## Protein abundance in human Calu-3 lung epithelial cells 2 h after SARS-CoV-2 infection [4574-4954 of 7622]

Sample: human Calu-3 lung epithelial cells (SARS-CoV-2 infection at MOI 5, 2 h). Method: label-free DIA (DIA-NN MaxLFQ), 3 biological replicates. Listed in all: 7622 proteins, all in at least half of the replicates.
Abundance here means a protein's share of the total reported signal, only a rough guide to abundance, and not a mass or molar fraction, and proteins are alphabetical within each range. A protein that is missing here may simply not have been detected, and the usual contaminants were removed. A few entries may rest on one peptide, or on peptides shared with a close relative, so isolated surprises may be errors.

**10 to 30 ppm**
ACAD10; ACTN2; ACTR1B; ADAM15; AFF4; AFG2B; AGMAT; AGO1; AGO3; AKAP1; AKT1; AMDHD2; ANAPC1; ANAPC2; ANAPC4; ARHGAP26; ARHGAP5; ARHGEF18; ARHGEF5; ATAD2; ATF7IP; ATG4B; ATM.
ATP2C2; ATPAF2; ATRAID; B3GAT3; BACH1; BAG4; BCAM; BCAS1; BCL2L15; BDH2; BIRC6; BMP2K; BPHL; BRD8; C4BPA; C6orf47; CACUL1; CALD1; CAMSAP1; CAMSAP3; CARD11; CARNMT1; CBLL1.
CCNY; CCPG1; CDC42BPG; CDS1; CEP170B; CFLAR; CHCHD2; CHD3; CISD3; CLCN3; CLDN7; CLIP2; CMC1; CNGB1; CNNM4; CNOT4; CNOT8; COMMD10; COMMD4; COMMD7; COMMD9; COQ8A; CPNE4.
CPSF4; CRTC2; CTDP1; CUTC; CYB5R4; DAP; DAPP1; DDHD2; DDX51; DDX59; DENND3; DHRS9; DHX35; DIP2B; DLG3; DMAP1; DNAJA4; DNTTIP1; DPH2; DPP7; DTWD2; DUS2; ECSIT.
EFCAB14; EHMT2; EIF4ENIF1; ELOVL1; ELP2; EMB; EMC10; ENOSF1; ENPP4; ERCC4; ERCC6L; ERF; ERO1B; ETNK1; EXD2; F13A1; FAIM; FAM241B; FBXO38; FCGRT; FHIP2B; FLRT3; FOSL1.
FRG1; FRK; FUNDC2; FXR2; GCAT; GDAP2; GEMIN8; GGA2; GGNBP2; GK5; GLE1; GMEB2; GNPTG; GORASP1; GPN1; GRB10; GSDME; GSE1; GSTCD; HDDC2; HGF; HIF1AN; HINT3.
HLCS; HOMER1; HPS5; IFI30; IFI44; IGF1R; IMPA2; IMPACT; INHBA; INPPL1; INTS1; INTS13; INTS5; ISCA2; KATNIP; KBTBD2; KCNN4; KDM5A; KIF3A; KIFAP3; KLC3; KNTC1; L3HYPDH.
LAPTM4A; LENG1; LEO1; LGALS8; LGALSL; LPIN1; LRRC14; LRRC8A; LYRM7; MAGI1; MALT1; MAN2B2; MAPK8; MBD1; MCEE; MED23; MED27; MGAT1; MICA; MICOS13; MIF4GD; MLYCD; MMP14.
MRFAP1; MTMR6; MUC13; MYL9; NAALADL2; NBAS; NBEAL1; NECTIN4; NF1; NHLRC3; NIPSNAP3A; NME4; NRF1; NSD3; NSUN5; NT5C3B; NUF2; OARD1; OSBPL10; OTUD6B; OTUD7B; OTULIN; PAFAH2.
PARL; PARP14; PAXIP1; PDCD2L; PDCD4; PEX5; PGK2; PHACTR4; PHF1; PHF10; PHF23; PHF8; PI4K2A; PIEZO2; PINX1; PJA2; PKD2; PKP4; PLAT; PLAUR; PLEKHF2; POLG; POU2F1.
PPFIBP1; PPIP5K2; PPM1F; PPM1L; PPP2R5B; PPP3CB; PPTC7; PRAG1; PRC1; PRKACB; PSMG3; PTPN9; PTRHD1; PXMP4; R3HCC1; RAB24; RAB29; RAB34; RAB43; RABGAP1L; RABGGTB; RALGAPA2; RAMAC.
RANBP9; RASAL2; RBM6; RCE1; RCOR1; REPS1; REXO4; RGL2; RHBDD1; RHOF; RIOK3; RIPK2; RMC1; RMND1; RMND5A; RNASEH2A; RNF121; RNF128; RNF14; RNF25; ROR1; RPS6KA4; SBF1.
SCYL3; SDR39U1; SELENBP1; SERPINE2; SESTD1; SETD1A; SEZ6L2; SGTB; SH2D3A; SH3YL1; SHROOM3; SIGIRR; SIPA1L3; SLC12A4; SLC19A3; SLC25A46; SLC27A4; SLC29A1; SLC35B1; SLC38A1; SLC43A3; SLC44A1; SLC9A8.
SMG1; SMIM20; SMPDL3B; SMYD3; SNCG; SNRPC; SNX7; SOCS6; SOS1; SP110; SPAST; SPC24; SPC25; SPECC1; SPTBN2; SPTY2D1; SRA1; SRCAP; STX10; SUDS3; SUGP2; SUPT7L; SURF2.
SYNGR1; TAB1; TAF5L; TAGLN; TAGLN3; TBC1D2B; TDRD7; TFPI; THADA; TIMM17A; TIMMDC1; TMEM126A; TMEM177; TMEM184C; TMEM201; TMEM209; TMEM68; TNFRSF21; TOE1; TOM1L1; TPRN; TPX2; TRAPPC6B.
TRAPPC9; TRIM5; TRIM56; TRMT11; TTC9; TTC9C; TTI2; TTPAL; TUFT1; TXNRD2; UBAC1; UBE2E3; UBR5; UNC93B1; URB1; URI1; USF1; USP3; UVRAG; VEZT; VMA22; VPS26B; VPS26C.
VTI1B; WDR54; WDR73; WDSUB1; WLS; YIPF1; YPEL5; ZBTB8OS; ZFAND6; ZFC3H1; ZFYVE16; ZNF24; ZNRF2.